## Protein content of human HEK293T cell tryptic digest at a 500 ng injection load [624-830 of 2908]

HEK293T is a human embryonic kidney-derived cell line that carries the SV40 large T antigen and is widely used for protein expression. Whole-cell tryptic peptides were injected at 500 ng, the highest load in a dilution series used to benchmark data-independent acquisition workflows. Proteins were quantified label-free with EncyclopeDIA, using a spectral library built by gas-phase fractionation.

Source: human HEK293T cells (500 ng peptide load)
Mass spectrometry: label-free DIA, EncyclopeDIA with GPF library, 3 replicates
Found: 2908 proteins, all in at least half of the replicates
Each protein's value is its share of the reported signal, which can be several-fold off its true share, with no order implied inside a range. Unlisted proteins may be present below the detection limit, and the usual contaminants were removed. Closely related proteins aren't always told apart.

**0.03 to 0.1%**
{"gene": "AFDN", "name": "Afadin"}
{"gene": "CSK", "name": "Tyrosine-protein kinase CSK"}
{"gene": "DDX56", "name": "Probable ATP-dependent RNA helicase DDX56"}
{"gene": "EIF1B/EIF1", "name": "Eukaryotic translation initiation factor 1b"}
{"gene": "EIF3E", "name": "Eukaryotic translation initiation factor 3 subunit E"}
{"gene": "EIF4A3", "name": "Eukaryotic initiation factor 4A-III"}
{"gene": "EXOSC3", "name": "Exosome complex component RRP40"}
{"gene": "GOT2", "name": "Aspartate aminotransferase, mitochondrial"}
{"gene": "HINT2", "name": "Adenosine 5'-monophosphoramidase HINT2"}
{"gene": "KIFBP", "name": "KIF-binding protein"}
{"gene": "MDC1", "name": "Mediator of DNA damage checkpoint protein 1"}
{"gene": "PDLIM1", "name": "PDZ and LIM domain protein 1"}
{"gene": "PHF6", "name": "PHD finger protein 6"}
{"gene": "PKN2", "name": "Serine/threonine-protein kinase N2"}
{"gene": "PLAA", "name": "Phospholipase A-2-activating protein"}
{"gene": "RELA", "name": "Transcription factor p65"}
{"gene": "RIF1", "name": "Telomere-associated protein RIF1"}
{"gene": "RNF40", "name": "E3 ubiquitin-protein ligase BRE1B"}
{"gene": "SEC22B", "name": "Vesicle-trafficking protein SEC22b"}
{"gene": "SEPTIN7", "name": "Septin-7"}
{"gene": "SF1", "name": "Splicing factor 1"}
{"gene": "SFPQ", "name": "Splicing factor, proline- and glutamine-rich"}
{"gene": "SRP72", "name": "Signal recognition particle subunit SRP72"}
{"gene": "SULT1A1", "name": "Sulfotransferase 1A1"}
{"gene": "SYNCRIP", "name": "Heterogeneous nuclear ribonucleoprotein Q"}
{"gene": "TLE3", "name": "Transducin-like enhancer protein 3"}
{"gene": "TMED5", "name": "Transmembrane emp24 domain-containing protein 5"}
{"gene": "TRIP6", "name": "Thyroid receptor-interacting protein 6"}
{"gene": "USP9X", "name": "Ubiquitin carboxyl-terminal hydrolase 9X"}
{"gene": "VDAC2", "name": "Non-selective voltage-gated ion channel VDAC2"}
{"gene": "ZW10", "name": "Centromere/kinetochore protein zw10 homolog"}

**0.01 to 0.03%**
{"gene_name": "ACAT2", "protein": "Acetyl-CoA acetyltransferase, cytosolic"}
{"gene_name": "ACTN1", "protein": "Alpha-actinin-1"}
{"gene_name": "ADISSP", "protein": "Adipose-secreted signaling protein"}
{"gene_name": "ADNP", "protein": "Activity-dependent neuroprotector homeobox protein"}
{"gene_name": "ADSL", "protein": "Adenylosuccinate lyase"}
{"gene_name": "ALDH7A1", "protein": "Alpha-aminoadipic semialdehyde dehydrogenase"}
{"gene_name": "ANXA11", "protein": "Annexin A11"}
{"gene_name": "ANXA2P2/ANXA2", "protein": "Putative annexin A2-like protein"}
{"gene_name": "AP2A1", "protein": "AP-2 complex subunit alpha-1"}
{"gene_name": "ARF3/ARF1", "protein": "ADP-ribosylation factor 3"}
{"gene_name": "ARHGAP1", "protein": "Rho GTPase-activating protein 1"}
{"gene_name": "ARIH1", "protein": "E3 ubiquitin-protein ligase ARIH1"}
{"gene_name": "ATAD3A", "protein": "ATPase family AAA domain-containing protein 3A"}
{"gene_name": "ATP5PD", "protein": "ATP synthase peripheral stalk subunit d, mitochondrial"}
{"gene_name": "BCAS2", "protein": "Pre-mRNA-splicing factor SPF27"}
{"gene_name": "BZW1", "protein": "eIF5-mimic protein 2"}
{"gene_name": "CAT", "protein": "Catalase"}
{"gene_name": "CBR1", "protein": "Carbonyl reductase [NADPH] 1"}
{"gene_name": "CDC16", "protein": "Cell division cycle protein 16 homolog"}
{"gene_name": "CEP170", "protein": "Centrosomal protein of 170 kDa"}
{"gene_name": "CFL1", "protein": "Cofilin-1"}
{"gene_name": "COPS3", "protein": "COP9 signalosome complex subunit 3"}
{"gene_name": "COPS6", "protein": "COP9 signalosome complex subunit 6"}
{"gene_name": "CRNKL1", "protein": "Crooked neck-like protein 1"}
{"gene_name": "CSNK2A1", "protein": "Casein kinase II subunit alpha"}
{"gene_name": "CSTF3", "protein": "Cleavage stimulation factor subunit 3"}
{"gene_name": "CTNND1", "protein": "Catenin delta-1"}
{"gene_name": "CTTN", "protein": "Src substrate cortactin"}
{"gene_name": "CUL4B", "protein": "Cullin-4B"}
{"gene_name": "DBNL", "protein": "Drebrin-like protein"}
{"gene_name": "DCTN1", "protein": "Dynactin subunit 1"}
{"gene_name": "DCXR", "protein": "L-xylulose reductase"}
{"gene_name": "DDX18", "protein": "ATP-dependent RNA helicase DDX18"}
{"gene_name": "DDX23", "protein": "Probable ATP-dependent RNA helicase DDX23"}
{"gene_name": "DEK", "protein": "Protein DEK"}
{"gene_name": "DHX16", "protein": "Pre-mRNA-splicing factor ATP-dependent RNA helicase DHX16"}
{"gene_name": "DNAJB11", "protein": "DnaJ homolog subfamily B member 11"}
{"gene_name": "DNM2", "protein": "Dynamin-2"}
{"gene_name": "DNMT1", "protein": "DNA (cytosine-5)-methyltransferase 1"}
{"gene_name": "DPYSL2", "protein": "Dihydropyrimidinase-related protein 2"}
{"gene_name": "DRG1", "protein": "Developmentally-regulated GTP-binding protein 1"}
{"gene_name": "ECPAS", "protein": "Proteasome adapter and scaffold protein ECM29"}
{"gene_name": "EFHD2", "protein": "EF-hand domain-containing protein D2"}
{"gene_name": "EMC3", "protein": "ER membrane protein complex subunit 3"}
{"gene_name": "EPB41L2", "protein": "Band 4.1-like protein 2"}
{"gene_name": "EPB41L3", "protein": "Band 4.1-like protein 3"}
{"gene_name": "EPHX1", "protein": "Epoxide hydrolase 1"}
{"gene_name": "EPS15", "protein": "Epidermal growth factor receptor substrate 15"}
{"gene_name": "ERLIN2", "protein": "Erlin-2"}
{"gene_name": "ETF1", "protein": "Eukaryotic peptide chain release factor subunit 1"}
{"gene_name": "FARSB", "protein": "Phenylalanine--tRNA ligase beta subunit"}
{"gene_name": "FHL1", "protein": "Four and a half LIM domains protein 1"}
{"gene_name": "FKBP8", "protein": "Peptidyl-prolyl cis-trans isomerase FKBP8"}
{"gene_name": "FLOT1", "protein": "Flotillin-1"}
{"gene_name": "FSCN1", "protein": "Fascin"}
{"gene_name": "FTSJ3", "protein": "pre-rRNA 2'-O-ribose RNA methyltransferase FTSJ3"}
{"gene_name": "GADD45GIP1", "protein": "Large ribosomal subunit protein mL64"}
{"gene_name": "GAPVD1", "protein": "GTPase-activating protein and VPS9 domain-containing protein 1"}
{"gene_name": "GATAD2A", "protein": "Transcriptional repressor p66-alpha"}
{"gene_name": "GIGYF2", "protein": "GRB10-interacting GYF protein 2"}
{"gene_name": "GNB2", "protein": "Guanine nucleotide-binding protein G(I)/G(S)/G(T) subunit beta-2"}
{"gene_name": "GRPEL1", "protein": "GrpE protein homolog 1, mitochondrial"}
{"gene_name": "GSS", "protein": "Glutathione synthetase"}
{"gene_name": "GTF2B", "protein": "Transcription initiation factor IIB"}
{"gene_name": "HEATR1", "protein": "HEAT repeat-containing protein 1"}
{"gene_name": "HMCES", "protein": "Abasic site processing protein HMCES"}
{"gene_name": "HSD17B4", "protein": "Peroxisomal multifunctional enzyme type 2"}
{"gene_name": "IDE", "protein": "Insulin-degrading enzyme"}
{"gene_name": "IPO4", "protein": "Importin-4"}
{"gene_name": "IPO9", "protein": "Importin-9"}
{"gene_name": "LIG1", "protein": "DNA ligase 1"}
{"gene_name": "LNPK", "protein": "Endoplasmic reticulum junction formation protein lunapark"}
{"gene_name": "LRBA", "protein": "Lipopolysaccharide-responsive and beige-like anchor protein"}
{"gene_name": "LRRC47", "protein": "Leucine-rich repeat-containing protein 47"}
{"gene_name": "MACROH2A2", "protein": "Core histone macro-H2A.2"}
{"gene_name": "MAVS", "protein": "Mitochondrial antiviral-signaling protein"}
{"gene_name": "MPI", "protein": "Mannose-6-phosphate isomerase"}
{"gene_name": "MRPS7", "protein": "Small ribosomal subunit protein uS7m"}
{"gene_name": "MTA1", "protein": "Metastasis-associated protein MTA1"}
{"gene_name": "MTAP", "protein": "S-methyl-5'-thioadenosine phosphorylase"}
{"gene_name": "NAA25", "protein": "N-alpha-acetyltransferase 25, NatB auxiliary subunit"}
{"gene_name": "NAMPT", "protein": "Nicotinamide phosphoribosyltransferase"}
{"gene_name": "NANS", "protein": "N-acetylneuraminate-9-phosphate synthase"}
{"gene_name": "NAPA", "protein": "Alpha-soluble NSF attachment protein"}
{"gene_name": "NAPRT", "protein": "Nicotinate phosphoribosyltransferase"}
{"gene_name": "NCAPG", "protein": "Condensin complex subunit 3"}
{"gene_name": "NCBP1", "protein": "Nuclear cap-binding protein subunit 1"}
{"gene_name": "NCLN", "protein": "BOS complex subunit NCLN"}
{"gene_name": "NDUFA5", "protein": "NADH dehydrogenase [ubiquinone] 1 alpha subcomplex subunit 5"}
{"gene_name": "NEK9", "protein": "Serine/threonine-protein kinase Nek9"}
{"gene_name": "NELFA", "protein": "Negative elongation factor A"}
{"gene_name": "NELFB", "protein": "Negative elongation factor B"}
{"gene_name": "NHERF1", "protein": "Na(+)/H(+) exchange regulatory cofactor NHE-RF1"}
{"gene_name": "NIPSNAP1", "protein": "Protein NipSnap homolog 1"}
{"gene_name": "NMT1", "protein": "Glycylpeptide N-tetradecanoyltransferase 1"}
{"gene_name": "NNT", "protein": "NAD(P) transhydrogenase, mitochondrial"}
{"gene_name": "NOC4L", "protein": "Nucleolar complex protein 4 homolog"}
{"gene_name": "NSUN2", "protein": "RNA cytosine C(5)-methyltransferase NSUN2"}
{"gene_name": "NUP210", "protein": "Nuclear pore membrane glycoprotein 210"}
{"gene_name": "OSGEP", "protein": "tRNA N6-adenosine threonylcarbamoyltransferase"}
{"gene_name": "PABPC4", "protein": "Polyadenylate-binding protein 4"}
{"gene_name": "PAK2", "protein": "Serine/threonine-protein kinase PAK 2"}
{"gene_name": "PCK2", "protein": "Phosphoenolpyruvate carboxykinase [GTP], mitochondrial"}
{"gene_name": "PCNA", "protein": "Proliferating cell nuclear antigen"}
{"gene_name": "PDS5A", "protein": "Sister chromatid cohesion protein PDS5 homolog A"}
{"gene_name": "PFKL", "protein": "ATP-dependent 6-phosphofructokinase, liver type"}
{"gene_name": "PITRM1", "protein": "Presequence protease, mitochondrial"}
{"gene_name": "PLS1", "protein": "Plastin-1"}
{"gene_name": "PM20D2", "protein": "Xaa-Arg dipeptidase"}
{"gene_name": "PNPT1", "protein": "Polyribonucleotide nucleotidyltransferase 1, mitochondrial"}
{"gene_name": "POLDIP3", "protein": "Polymerase delta-interacting protein 3"}
{"gene_name": "POLR2E", "protein": "DNA-directed RNA polymerases I, II, and III subunit RPABC1"}
{"gene_name": "PPT1", "protein": "Palmitoyl-protein thioesterase 1"}
{"gene_name": "PRPSAP2", "protein": "Phosphoribosyl pyrophosphate synthase-associated protein 2"}
{"gene_name": "PSMA3", "protein": "Proteasome subunit alpha type-3"}
{"gene_name": "PSMB3", "protein": "Proteasome subunit beta type-3"}
{"gene_name": "PSMC1", "protein": "26S proteasome regulatory subunit 4"}
{"gene_name": "PSMD13", "protein": "26S proteasome non-ATPase regulatory subunit 13"}
{"gene_name": "PTGFRN", "protein": "Prostaglandin F2 receptor negative regulator"}
{"gene_name": "PTPN1", "protein": "Tyrosine-protein phosphatase non-receptor type 1"}
{"gene_name": "PWP2", "protein": "Periodic tryptophan protein 2 homolog"}
{"gene_name": "QTRT2", "protein": "Queuine tRNA-ribosyltransferase accessory subunit 2"}
{"gene_name": "RAC1", "protein": "Ras-related C3 botulinum toxin substrate 1"}
{"gene_name": "RANBP3", "protein": "Ran-binding protein 3"}
{"gene_name": "RBM26", "protein": "RNA-binding protein 26"}
{"gene_name": "RBM39", "protein": "RNA-binding protein 39"}
{"gene_name": "RDX", "protein": "Radixin"}
{"gene_name": "RFC4", "protein": "Replication factor C subunit 4"}
{"gene_name": "RIOK1", "protein": "Serine/threonine-protein kinase RIO1"}
{"gene_name": "RNASEH2A", "protein": "Ribonuclease H2 subunit A"}
{"gene_name": "RNPEP", "protein": "Aminopeptidase B"}
{"gene_name": "ROCK2", "protein": "Rho-associated protein kinase 2"}
{"gene_name": "RPAP3", "protein": "RNA polymerase II-associated protein 3"}
{"gene_name": "RPL10A", "protein": "Large ribosomal subunit protein uL1"}
{"gene_name": "RPL15", "protein": "Large ribosomal subunit protein eL15"}
{"gene_name": "RPS13", "protein": "Small ribosomal subunit protein uS15"}
{"gene_name": "RRM1", "protein": "Ribonucleoside-diphosphate reductase large subunit"}
{"gene_name": "RRM2", "protein": "Ribonucleoside-diphosphate reductase subunit M2"}
{"gene_name": "RRP1B", "protein": "Ribosomal RNA processing protein 1 homolog B"}
{"gene_name": "SEC16A", "protein": "Protein transport protein Sec16A"}
{"gene_name": "SELENBP1", "protein": "Methanethiol oxidase"}
{"gene_name": "SGTA", "protein": "Small glutamine-rich tetratricopeptide repeat-containing protein alpha"}
{"gene_name": "SH3GL1", "protein": "Endophilin-A2"}
{"gene_name": "SLC16A1", "protein": "Monocarboxylate transporter 1"}
{"gene_name": "SMU1", "protein": "WD40 repeat-containing protein SMU1"}
{"gene_name": "SNRPA", "protein": "U1 small nuclear ribonucleoprotein A"}
{"gene_name": "SNU13", "protein": "NHP2-like protein 1"}
{"gene_name": "SPART", "protein": "Spartin"}
{"gene_name": "SPTBN2", "protein": "Spectrin beta chain, non-erythrocytic 2"}
{"gene_name": "SRSF9", "protein": "Serine/arginine-rich splicing factor 9"}
{"gene_name": "SUMF2", "protein": "Inactive C-alpha-formylglycine-generating enzyme 2"}
{"gene_name": "SYMPK", "protein": "Symplekin"}
{"gene_name": "TASOR", "protein": "Protein TASOR"}
{"gene_name": "TBCE", "protein": "Tubulin-specific chaperone E"}
{"gene_name": "TCEA1", "protein": "Transcription elongation factor A protein 1"}
{"gene_name": "TIMM44", "protein": "Mitochondrial import inner membrane translocase subunit TIM44"}
{"gene_name": "TKFC", "protein": "Triokinase/FMN cyclase"}
{"gene_name": "TM9SF2", "protein": "Transmembrane 9 superfamily member 2"}
{"gene_name": "TMEM263", "protein": "Transmembrane protein 263"}
{"gene_name": "TMEM33", "protein": "Transmembrane protein 33"}
{"gene_name": "TOMM34", "protein": "Mitochondrial import receptor subunit TOM34"}
{"gene_name": "TOP2B", "protein": "DNA topoisomerase 2-beta"}
{"gene_name": "TSR1", "protein": "Pre-rRNA-processing protein TSR1 homolog"}
{"gene_name": "TST", "protein": "Thiosulfate sulfurtransferase"}
{"gene_name": "TUBA4A", "protein": "Tubulin alpha-4A chain"}
{"gene_name": "TWF1", "protein": "Twinfilin-1"}
{"gene_name": "TXNDC12", "protein": "Thioredoxin domain-containing protein 12"}
{"gene_name": "UBE2T", "protein": "Ubiquitin-conjugating enzyme E2 T"}
{"gene_name": "UBE2V2", "protein": "Ubiquitin-conjugating enzyme E2 variant 2"}
{"gene_name": "UBTF", "protein": "Nucleolar transcription factor 1"}
{"gene_name": "USP7", "protein": "Ubiquitin carboxyl-terminal hydrolase 7"}
{"gene_name": "UTP14A", "protein": "U3 small nucleolar RNA-associated protein 14 homolog A"}
{"gene_name": "UTRN", "protein": "Utrophin"}
{"gene_name": "WNK1", "protein": "Serine/threonine-protein kinase WNK1"}
{"gene_name": "YLPM1", "protein": "YLP motif-containing protein 1"}
{"gene_name": "YWHAZ", "protein": "14-3-3 protein zeta/delta"}